# Schizosaccharomyces pombe SPBC577.10 (Probable proteasome subunit beta type-7)

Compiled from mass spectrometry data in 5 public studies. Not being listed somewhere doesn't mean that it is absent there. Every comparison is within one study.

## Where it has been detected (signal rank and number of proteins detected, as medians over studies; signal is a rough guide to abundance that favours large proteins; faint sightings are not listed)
  cultured cells — no. 680 of 2400 (3 studies, 540 to 720)

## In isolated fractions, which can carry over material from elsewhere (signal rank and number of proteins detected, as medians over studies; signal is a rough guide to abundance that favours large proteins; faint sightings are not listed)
  cultured cells, culture medium — no. 620 of 2800 (1 study)

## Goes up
  Schizosaccharomyces pombe whole-cell lysates | phosphate-free medium for 8 h vs before starvation | 1.4×
  Schizosaccharomyces pombe whole-cell lysates | phosphate-free medium for 12 h vs before starvation | 1.4×
  Schizosaccharomyces pombe whole-cell lysates | phosphate-free medium for 24 h vs before starvation | 1.3×